== Whole-cell proteome of human HPV16-positive SiHa cervical carcinoma cells (1 to 301 of 3925) ==

SiHa is a human cervical squamous carcinoma cell line that carries integrated HPV16 DNA and depends on the viral E6 and E7 oncoproteins, which drive p53 degradation and pRb inactivation, to keep proliferating. Here the cells were transfected with an siRNA against HPV16 E6/E7 or with a control siRNA and grown for 72 hours, and whole-cell lysates were profiled by isobaric-tag proteomics. This page pools the knockdown and control samples to show overall protein content.

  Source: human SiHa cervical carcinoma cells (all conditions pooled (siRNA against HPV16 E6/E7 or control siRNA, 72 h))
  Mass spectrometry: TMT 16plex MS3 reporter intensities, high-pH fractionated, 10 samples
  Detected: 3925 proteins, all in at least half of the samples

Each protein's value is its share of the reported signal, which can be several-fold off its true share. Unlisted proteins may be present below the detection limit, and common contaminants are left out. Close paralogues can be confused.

  PLEC (Plectin) [Q15149]; 3.4%
  ACTB (Actin, cytoplasmic 1) [P60709]; 3.4%
  PKM (Pyruvate kinase PKM) [P14618]; 1.6%
  GAPDH (Glyceraldehyde-3-phosphate dehydrogenase) [P04406]; 1.5%
  ENO1 (Alpha-enolase) [P06733]; 1.4%
  FLNB (Filamin-B) [O75369]; 1.4%
  H2BC26 (Histone H2B type 3-B) [Q8N257]; 1.3%
  EEF1A1/EEF1A1P5 (Elongation factor 1-alpha 1) [P68104]; 1.3%
  MYH9 (Myosin-9) [P35579]; 1.1%
  HSPA5 (Endoplasmic reticulum chaperone BiP) [P11021]; 1.1%
  KRT7 (Keratin, type II cytoskeletal 7) [P08729]; 0.87%
  ANXA2/ANXA2P2 (Annexin A2) [P07355]; 0.74%
  PGK1 (Phosphoglycerate kinase 1) [P00558]; 0.74%
  HSPA8 (Heat shock cognate 71 kDa protein) [P11142]; 0.73%
  KRT8 (Keratin, type II cytoskeletal 8) [P05787]; 0.71%
  EEF2 (Elongation factor 2) [P13639]; 0.67%
  HSP90AB1 (Heat shock protein HSP 90-beta) [P08238]; 0.63%
  TUBA1C (Tubulin alpha-1C chain) [Q9BQE3]; 0.63%
  HSPD1 (60 kDa heat shock protein, mitochondrial) [P10809]; 0.6%
  H3C1/H3C15/H3-4 (Histone H3.1) [P68431]; 0.58%
  ALDOA (Fructose-bisphosphate aldolase A) [P04075]; 0.57%
  AHNAK (Neuroblast differentiation-associated protein AHNAK) [Q09666]; 0.56%
  AKR1B1 (Aldo-keto reductase family 1 member B1) [P15121]; 0.54%
  MSN (Moesin) [P26038]; 0.52%
  NCL (Nucleolin) [P19338]; 0.51%
  FLNA (Filamin-A) [P21333]; 0.51%
  YWHAE (14-3-3 protein epsilon) [P62258]; 0.51%
  LMNA (Prelamin-A/C) [P02545]; 0.49%
  HSP90AA1 (Heat shock protein HSP 90-alpha) [P07900]; 0.47%
  LDHA (L-lactate dehydrogenase A chain) [P00338]; 0.46%
  H2AC6/H2AC25/H2AC4/… (Histone H2A type 1-C) [Q93077]; 0.45%
  UBA1 (Ubiquitin-like modifier-activating enzyme 1) [P22314]; 0.43%
  TKT (Transketolase) [P29401]; 0.42%
  PRDX1 (Peroxiredoxin-1) [Q06830]; 0.42%
  TUBB4B/TUBB8 (Tubulin beta-4B chain) [P68371]; 0.41%
  PFN1 (Profilin-1) [P07737]; 0.41%
  HNRNPC/HNRNPCL2 (Heterogeneous nuclear ribonucleoproteins C1/C2) [P07910]; 0.4%
  KRT18 (Keratin, type I cytoskeletal 18) [P05783]; 0.4%
  PDIA3 (Protein disulfide-isomerase A3) [P30101]; 0.38%
  H4C1 (Histone H4) [P62805]; 0.37%
  PPIA (Peptidyl-prolyl cis-trans isomerase A) [P62937]; 0.37%
  ACTN4 (Alpha-actinin-4) [O43707]; 0.35%
  TPI1 (Triosephosphate isomerase) [P60174]; 0.35%
  HSPA9 (Stress-70 protein, mitochondrial) [P38646]; 0.34%
  CFL1 (Cofilin-1) [P23528]; 0.33%
  CALR (Calreticulin) [P27797]; 0.32%
  RPS3A (Small ribosomal subunit protein eS1) [P61247]; 0.32%
  CCT7 (T-complex protein 1 subunit eta) [Q99832]; 0.32%
  HNRNPA2B1 (Heterogeneous nuclear ribonucleoproteins A2/B1) [P22626]; 0.32%
  S100A6 (Protein S100-A6) [P06703]; 0.3%
  NQO1 (NAD(P)H dehydrogenase [quinone] 1) [P15559]; 0.3%
  RAN (GTP-binding nuclear protein Ran) [P62826]; 0.3%
  SLC25A5 (ADP/ATP translocase 2) [P05141]; 0.3%
  H1-4 (Histone H1.4) [P10412]; 0.29%
  CCT8 (T-complex protein 1 subunit theta) [P50990]; 0.28%
  HSP90B1 (Endoplasmin) [P14625]; 0.28%
  STIP1 (Stress-induced-phosphoprotein 1) [P31948]; 0.28%
  NME1 (Nucleoside diphosphate kinase A) [P15531]; 0.27%
  ATP5F1A (ATP synthase F(1) complex subunit alpha, mitochondrial) [P25705]; 0.27%
  MDH2 (Malate dehydrogenase, mitochondrial) [P40926]; 0.26%
  PDIA4 (Protein disulfide-isomerase A4) [P13667]; 0.26%
  RPS2 (Small ribosomal subunit protein uS5) [P15880]; 0.25%
  PRKDC (DNA-dependent protein kinase catalytic subunit) [P78527]; 0.24%
  HNRNPK (Heterogeneous nuclear ribonucleoprotein K) [P61978]; 0.23%
  CLTC (Clathrin heavy chain 1) [Q00610]; 0.23%
  EEF1G (Elongation factor 1-gamma) [P26641]; 0.23%
  TPM4 (Tropomyosin alpha-4 chain) [P67936]; 0.23%
  ACTN1 (Alpha-actinin-1) [P12814]; 0.23%
  SOD1 (Superoxide dismutase [Cu-Zn]) [P00441]; 0.22%
  IQGAP1 (Ras GTPase-activating-like protein IQGAP1) [P46940]; 0.22%
  DYNC1H1 (Cytoplasmic dynein 1 heavy chain 1) [Q14204]; 0.22%
  HNRNPU (Heterogeneous nuclear ribonucleoprotein U) [Q00839]; 0.22%
  LGALS1 (Galectin-1) [P09382]; 0.21%
  SFN (14-3-3 protein sigma) [P31947]; 0.21%
  RPS3 (Small ribosomal subunit protein uS3) [P23396]; 0.21%
  EZR (Ezrin) [P15311]; 0.21%
  VCP (Transitional endoplasmic reticulum ATPase) [P55072]; 0.2%
  ANXA1 (Annexin A1) [P04083]; 0.2%
  CCT6A (T-complex protein 1 subunit zeta) [P40227]; 0.2%
  GPI (Glucose-6-phosphate isomerase) [P06744]; 0.19%
  RPL12 (Large ribosomal subunit protein uL11) [P30050]; 0.19%
  HSPA1A/HSPA1B (Heat shock 70 kDa protein 1A) [P0DMV8]; 0.18%
  EIF4A1 (Eukaryotic initiation factor 4A-I) [P60842]; 0.18%
  CTTN (Src substrate cortactin) [Q14247]; 0.18%
  NME2/NME2P1 (Nucleoside diphosphate kinase B) [P22392]; 0.18%
  P4HB (Protein disulfide-isomerase) [P07237]; 0.18%
  PPIB (Peptidyl-prolyl cis-trans isomerase B) [P23284]; 0.18%
  RPL3 (Large ribosomal subunit protein uL3) [P39023]; 0.18%
  ATP1A1 (Sodium/potassium-transporting ATPase subunit alpha-1) [P05023]; 0.17%
  RPS4X/RPS4Y2 (Small ribosomal subunit protein eS4, X isoform) [P62701]; 0.17%
  RPN1 (Dolichyl-diphosphooligosaccharide--protein glycosyltransferase subunit 1) [P04843]; 0.17%
  TLN1 (Talin-1) [Q9Y490]; 0.17%
  GANAB (Neutral alpha-glucosidase AB) [Q14697]; 0.17%
  XRCC6 (X-ray repair cross-complementing protein 6) [P12956]; 0.17%
  CCT3 (T-complex protein 1 subunit gamma) [P49368]; 0.17%
  TARS1 (Threonine--tRNA ligase 1, cytoplasmic) [P26639]; 0.17%
  CCT5 (T-complex protein 1 subunit epsilon) [P48643]; 0.17%
  FASN (Fatty acid synthase) [P49327]; 0.17%
  COTL1 (Coactosin-like protein) [Q14019]; 0.16%
  YWHAZ (14-3-3 protein zeta/delta) [P63104]; 0.16%
  HSPA4 (Heat shock 70 kDa protein 4) [P34932]; 0.16%
  RPL4 (Large ribosomal subunit protein uL4) [P36578]; 0.16%
  NPM1 (Nucleophosmin) [P06748]; 0.16%
  AHCY (Adenosylhomocysteinase) [P23526]; 0.16%
  MYOF (Myoferlin) [Q9NZM1]; 0.16%
  TCP1 (T-complex protein 1 subunit alpha) [P17987]; 0.15%
  GOT2 (Aspartate aminotransferase, mitochondrial) [P00505]; 0.15%
  SPTAN1 (Spectrin alpha chain, non-erythrocytic 1) [Q13813]; 0.15%
  RPL13A (Large ribosomal subunit protein uL13) [P40429]; 0.15%
  SND1 (Staphylococcal nuclease domain-containing protein 1) [Q7KZF4]; 0.15%
  ANXA5 (Annexin A5) [P08758]; 0.15%
  SERPINH1 (Serpin H1) [P50454]; 0.15%
  RPL18A (Large ribosomal subunit protein eL20) [Q02543]; 0.15%
  HSPB1 (Heat shock protein beta-1) [P04792]; 0.15%
  RRBP1 (Ribosome-binding protein 1) [Q9P2E9]; 0.15%
  RPL5 (Large ribosomal subunit protein uL18) [P46777]; 0.14%
  EEF1B2 (Elongation factor 1-beta) [P24534]; 0.14%
  PGAM1 (Phosphoglycerate mutase 1) [P18669]; 0.14%
  ATP5F1B (ATP synthase F(1) complex subunit beta, mitochondrial) [P06576]; 0.14%
  NAMPT (Nicotinamide phosphoribosyltransferase) [P43490]; 0.14%
  MAP4 (Microtubule-associated protein 4) [P27816]; 0.14%
  LRPPRC (Leucine-rich PPR motif-containing protein, mitochondrial) [P42704]; 0.14%
  VCL (Vinculin) [P18206]; 0.14%
  HNRNPM (Heterogeneous nuclear ribonucleoprotein M) [P52272]; 0.14%
  RPS16 (Small ribosomal subunit protein uS9) [P62249]; 0.14%
  CCT4 (T-complex protein 1 subunit delta) [P50991]; 0.14%
  CCT2 (T-complex protein 1 subunit beta) [P78371]; 0.14%
  EIF4G1 (Eukaryotic translation initiation factor 4 gamma 1) [Q04637]; 0.14%
  DHX9 (ATP-dependent RNA helicase A) [Q08211]; 0.14%
  NONO (Non-POU domain-containing octamer-binding protein) [Q15233]; 0.13%
  RPL23A (Large ribosomal subunit protein uL23) [P62750]; 0.13%
  RPL27 (Large ribosomal subunit protein eL27) [P61353]; 0.13%
  CSE1L (Exportin-2) [P55060]; 0.13%
  KARS1 (Lysine--tRNA ligase) [Q15046]; 0.13%
  RPL7A (Large ribosomal subunit protein eL8) [P62424]; 0.13%
  FSCN1 (Fascin) [Q16658]; 0.13%
  RPL10A (Large ribosomal subunit protein uL1) [P62906]; 0.13%
  TAGLN2 (Transgelin-2) [P37802]; 0.13%
  TUBB3 (Tubulin beta-3 chain) [Q13509]; 0.13%
  PRDX2 (Peroxiredoxin-2) [P32119]; 0.13%
  TMSB4X (Thymosin beta-4) [P62328]; 0.13%
  H1-5 (Histone H1.5) [P16401]; 0.13%
  RPL8 (Large ribosomal subunit protein uL2) [P62917]; 0.13%
  RPL6 (Large ribosomal subunit protein eL6) [Q02878]; 0.13%
  HNRNPDL (Heterogeneous nuclear ribonucleoprotein D-like) [O14979]; 0.13%
  WDR11 (WD repeat-containing protein 11) [Q9BZH6]; 0.13%
  RPS5 (Small ribosomal subunit protein uS7) [P46782]; 0.12%
  HNRNPL (Heterogeneous nuclear ribonucleoprotein L) [P14866]; 0.12%
  SF3B3 (Splicing factor 3B subunit 3) [Q15393]; 0.12%
  LDHB (L-lactate dehydrogenase B chain) [P07195]; 0.12%
  RPS20 (Small ribosomal subunit protein uS10) [P60866]; 0.12%
  HSPE1 (10 kDa heat shock protein, mitochondrial) [P61604]; 0.12%
  BSG (Basigin) [P35613]; 0.12%
  PRDX6 (Peroxiredoxin-6) [P30041]; 0.12%
  PEBP1 (Phosphatidylethanolamine-binding protein 1) [P30086]; 0.12%
  MTHFD1 (C-1-tetrahydrofolate synthase, cytoplasmic) [P11586]; 0.12%
  AARS1 (Alanine--tRNA ligase, cytoplasmic) [P49588]; 0.12%
  RPLP2 (Large ribosomal subunit protein P2) [P05387]; 0.12%
  RPL23 (Large ribosomal subunit protein uL14) [P62829]; 0.12%
  CAND1 (Cullin-associated NEDD8-dissociated protein 1) [Q86VP6]; 0.12%
  PLS3 (Plastin-3) [P13797]; 0.12%
  IPO5 (Importin-5) [O00410]; 0.12%
  RPS23 (Small ribosomal subunit protein uS12) [P62266]; 0.12%
  RPS27A/UBC/UBB/… (Ubiquitin-ribosomal protein eS31 fusion protein) [P62979]; 0.12%
  EIF3A (Eukaryotic translation initiation factor 3 subunit A) [Q14152]; 0.11%
  KYNU (Kynureninase) [Q16719]; 0.11%
  SET/SETSIP (Protein SET) [Q01105]; 0.11%
  RPL35A (Large ribosomal subunit protein eL33) [P18077]; 0.11%
  YWHAB (14-3-3 protein beta/alpha) [P31946]; 0.11%
  RPL34 (Large ribosomal subunit protein eL34) [P49207]; 0.11%
  HYOU1 (Hypoxia up-regulated protein 1) [Q9Y4L1]; 0.11%
  MDH1 (Malate dehydrogenase, cytoplasmic) [P40925]; 0.11%
  HADHA (Trifunctional enzyme subunit alpha, mitochondrial) [P40939]; 0.11%
  RPS17 (Small ribosomal subunit protein eS17) [P08708]; 0.11%
  SPTBN1 (Spectrin beta chain, non-erythrocytic 1) [Q01082]; 0.11%
  UBE2N/UBE2NL (Ubiquitin-conjugating enzyme E2 N) [P61088]; 0.11%
  HSPH1 (Heat shock protein 105 kDa) [Q92598]; 0.11%
  RPS10/RPS10P5 (Small ribosomal subunit protein eS10) [P46783]; 0.11%
  HADHB (Trifunctional enzyme subunit beta, mitochondrial) [P55084]; 0.11%
  ATP2A2 (Sarcoplasmic/endoplasmic reticulum calcium ATPase 2) [P16615]; 0.11%
  HNRNPA1/HNRNPA1L2 (Heterogeneous nuclear ribonucleoprotein A1) [P09651]; 0.1%
  S100A11 (Protein S100-A11) [P31949]; 0.1%
  GDI2 (Rab GDP dissociation inhibitor beta) [P50395]; 0.1%
  RPS11 (Small ribosomal subunit protein uS17) [P62280]; 0.1%
  CAP1 (Adenylyl cyclase-associated protein 1) [Q01518]; 0.1%
  KHSRP (Far upstream element-binding protein 2) [Q92945]; 0.1%
  EEF1D (Elongation factor 1-delta) [P29692]; 0.1%
  H1-3 (Histone H1.3) [P16402]; 0.1%
  DARS1 (Aspartate--tRNA ligase, cytoplasmic) [P14868]; 0.1%
  HNRNPD (Heterogeneous nuclear ribonucleoprotein D0) [Q14103]; 0.1%
  PGM1 (Phosphoglucomutase-1) [P36871]; 0.1%
  TUBB (Tubulin beta chain) [P07437]; 0.098%
  GSPT1 (Eukaryotic peptide chain release factor GTP-binding subunit ERF3A) [P15170]; 0.098%
  CANX (Calnexin) [P27824]; 0.097%
  RPS13 (Small ribosomal subunit protein uS15) [P62277]; 0.097%
  COPA (Coatomer subunit alpha) [P53621]; 0.097%
  TALDO1 (Transaldolase) [P37837]; 0.097%
  RPLP0/RPLP0P6 (Large ribosomal subunit protein uL10) [P05388]; 0.096%
  PSMA6 (Proteasome subunit alpha type-6) [P60900]; 0.096%
  RPL27A (Large ribosomal subunit protein uL15) [P46776]; 0.095%
  RPL7 (Large ribosomal subunit protein uL30) [P18124]; 0.095%
  PCNA (Proliferating cell nuclear antigen) [P12004]; 0.095%
  ACLY (ATP-citrate synthase) [P53396]; 0.094%
  ASS1 (Argininosuccinate synthase) [P00966]; 0.094%
  PDCD6IP (Programmed cell death 6-interacting protein) [Q8WUM4]; 0.094%
  WDR1 (WD repeat-containing protein 1) [O75083]; 0.093%
  GART (Trifunctional purine biosynthetic protein adenosine-3) [P22102]; 0.092%
  ANP32B (Acidic leucine-rich nuclear phosphoprotein 32 family member B) [Q92688]; 0.092%
  RALY (RNA-binding protein Raly) [Q9UKM9]; 0.091%
  CAPN1 (Calpain-1 catalytic subunit) [P07384]; 0.091%
  ATP5IF1 (ATPase inhibitor, mitochondrial) [Q9UII2]; 0.091%
  G6PD (Glucose-6-phosphate 1-dehydrogenase) [P11413]; 0.091%
  HMGN2 (Non-histone chromosomal protein HMG-17) [P05204]; 0.09%
  RPS7 (Small ribosomal subunit protein eS7) [P62081]; 0.09%
  EIF2S3/EIF2S3B (Eukaryotic translation initiation factor 2 subunit 3) [P41091]; 0.09%
  ISG15 (Ubiquitin-like protein ISG15) [P05161]; 0.089%
  TGM2 (Protein-glutamine gamma-glutamyltransferase 2) [P21980]; 0.089%
  SLC25A3 (Solute carrier family 25 member 3) [Q00325]; 0.086%
  TFRC (Transferrin receptor protein 1) [P02786]; 0.086%
  HMGA1 (High mobility group protein HMG-I/HMG-Y) [P17096]; 0.085%
  DDB1 (DNA damage-binding protein 1) [Q16531]; 0.085%
  DDX5 (Probable ATP-dependent RNA helicase DDX5) [P17844]; 0.085%
  GCN1 (Stalled ribosome sensor GCN1) [Q92616]; 0.084%
  PPA1 (Inorganic pyrophosphatase) [Q15181]; 0.084%
  YBX1 (Y-box-binding protein 1) [P67809]; 0.084%
  ETFA (Electron transfer flavoprotein subunit alpha, mitochondrial) [P13804]; 0.084%
  EPRS1 (Bifunctional glutamate/proline--tRNA ligase) [P07814]; 0.083%
  RAB1A (Ras-related protein Rab-1A) [P62820]; 0.082%
  MAPRE1 (Microtubule-associated protein RP/EB family member 1) [Q15691]; 0.082%
  ARF4 (ADP-ribosylation factor 4) [P18085]; 0.082%
  RPSA (Small ribosomal subunit protein uS2) [P08865]; 0.081%
  TUFM (Elongation factor Tu, mitochondrial) [P49411]; 0.081%
  TOP1 (DNA topoisomerase 1) [P11387]; 0.081%
  SFPQ (Splicing factor, proline- and glutamine-rich) [P23246]; 0.081%
  RPS9 (Small ribosomal subunit protein uS4) [P46781]; 0.081%
  SEPTIN9 (Septin-9) [Q9UHD8]; 0.08%
  GFPT1 (Glutamine--fructose-6-phosphate aminotransferase [isomerizing] 1) [Q06210]; 0.08%
  COPB2 (Coatomer subunit beta') [P35606]; 0.08%
  DDX3X/DDX3Y (ATP-dependent RNA helicase DDX3X) [O00571]; 0.08%
  HNRNPR (Heterogeneous nuclear ribonucleoprotein R) [O43390]; 0.08%
  XPO1 (Exportin-1) [O14980]; 0.08%
  RPL11 (Large ribosomal subunit protein uL5) [P62913]; 0.079%
  PAICS (Bifunctional phosphoribosylaminoimidazole carboxylase/phosphoribosylaminoimidazole succinocarboxamide synthetase) [P22234]; 0.079%
  IMPDH2 (Inosine-5'-monophosphate dehydrogenase 2) [P12268]; 0.079%
  PARP1 (Poly [ADP-ribose] polymerase 1) [P09874]; 0.079%
  SLC3A2 (Amino acid transporter heavy chain SLC3A2) [P08195]; 0.079%
  RPS6 (Small ribosomal subunit protein eS6) [P62753]; 0.079%
  IDH3A (Isocitrate dehydrogenase [NAD] subunit alpha, mitochondrial) [P50213]; 0.078%
  RPL28 (Large ribosomal subunit protein eL28) [P46779]; 0.078%
  CKAP4 (Cytoskeleton-associated protein 4) [Q07065]; 0.078%
  HK1 (Hexokinase-1) [P19367]; 0.078%
  RACK1 (Small ribosomal subunit protein RACK1) [P63244]; 0.077%
  XRCC5 (X-ray repair cross-complementing protein 5) [P13010]; 0.077%
  PSMD11 (26S proteasome non-ATPase regulatory subunit 11) [O00231]; 0.076%
  HDLBP (Vigilin) [Q00341]; 0.076%
  GARS1 (Glycine--tRNA ligase) [P41250]; 0.075%
  EIF4H (Eukaryotic translation initiation factor 4H) [Q15056]; 0.074%
  ANXA3 (Annexin A3) [P12429]; 0.074%
  TPR (Nucleoprotein TPR) [P12270]; 0.073%
  MYL6 (Myosin light polypeptide 6) [P60660]; 0.073%
  ACTC1/ACTA1/ACTA2/… (Actin, alpha cardiac muscle 1) [P68032]; 0.073%
  ILF3 (Interleukin enhancer-binding factor 3) [Q12906]; 0.073%
  GOT1 (Aspartate aminotransferase, cytoplasmic) [P17174]; 0.072%
  PSMD2 (26S proteasome non-ATPase regulatory subunit 2) [Q13200]; 0.072%
  MT2A/MT1G (Metallothionein-2) [P02795]; 0.072%
  DPYSL2 (Dihydropyrimidinase-related protein 2) [Q16555]; 0.072%
  PSME1 (Proteasome activator complex subunit 1) [Q06323]; 0.071%
  SNRNP70 (U1 small nuclear ribonucleoprotein 70 kDa) [P08621]; 0.071%
  MATR3 (Matrin-3) [P43243]; 0.071%
  CALM3/CALM2/CALM1 (Calmodulin-3) [P0DP25]; 0.071%
  NUDC (Nuclear migration protein nudC) [Q9Y266]; 0.071%
  SMC1A (Structural maintenance of chromosomes protein 1A) [Q14683]; 0.071%
  EIF5A/EIF5AL1 (Eukaryotic translation initiation factor 5A-1) [P63241]; 0.071%
  SNU13 (NHP2-like protein 1) [P55769]; 0.07%
  RPS25 (Small ribosomal subunit protein eS25) [P62851]; 0.069%
  RPL24 (Large ribosomal subunit protein eL24) [P83731]; 0.069%
  DDX1 (ATP-dependent RNA helicase DDX1) [Q92499]; 0.069%
  PABPC1/PABPC3 (Polyadenylate-binding protein 1) [P11940]; 0.069%
  RPL31 (Large ribosomal subunit protein eL31) [P62899]; 0.068%
  PSMA1 (Proteasome subunit alpha type-1) [P25786]; 0.068%
  RPL19 (Large ribosomal subunit protein eL19) [P84098]; 0.068%
  ZYX (Zyxin) [Q15942]; 0.068%
  DSTN (Destrin) [P60981]; 0.067%
  SYNCRIP (Heterogeneous nuclear ribonucleoprotein Q) [O60506]; 0.067%
  HNRNPA0 (Heterogeneous nuclear ribonucleoprotein A0) [Q13151]; 0.067%
  ECHS1 (Enoyl-CoA hydratase, mitochondrial) [P30084]; 0.067%
  ELOC (Elongin-C) [Q15369]; 0.066%
  CAD (Multifunctional protein CAD) [P27708]; 0.066%
  ACADVL (Very long-chain specific acyl-CoA dehydrogenase, mitochondrial) [P49748]; 0.066%
  PYGL (Glycogen phosphorylase, liver form) [P06737]; 0.066%
  IDH1 (Isocitrate dehydrogenase [NADP] cytoplasmic) [O75874]; 0.065%
  PSMA7 (Proteasome subunit alpha type-7) [O14818]; 0.065%
  DDX21 (Nucleolar RNA helicase 2) [Q9NR30]; 0.065%
  EIF3C/EIF3CL (Eukaryotic translation initiation factor 3 subunit C) [Q99613]; 0.065%
  PRPF8 (Pre-mRNA-processing-splicing factor 8) [Q6P2Q9]; 0.064%
  APRT (Adenine phosphoribosyltransferase) [P07741]; 0.064%
  RPL9 (Large ribosomal subunit protein uL6) [P32969]; 0.064%
  PHB2 (Prohibitin-2) [Q99623]; 0.064%
  CS (Citrate synthase, mitochondrial) [O75390]; 0.063%
  SSB (Lupus La protein) [P05455]; 0.063%
  JPT1 (Jupiter microtubule associated homolog 1) [Q9UK76]; 0.063%

The most abundant proteins are cytoskeletal components (actin, plectin, filamins, myosin-9), glycolytic enzymes (PKM, GAPDH, ENO1, PGK1, ALDOA, LDHA), chaperones and histones, as expected for a proliferating cultured line. The simple-epithelial keratins KRT7, KRT8 and KRT18 rank high, consistent with the carcinoma origin of these cells. Because E6/E7-silenced and control cells are combined, levels of cell-cycle proteins reflect a mixture of arrested and proliferating states. Values are each protein's share of the total measured intensity, not absolute amounts.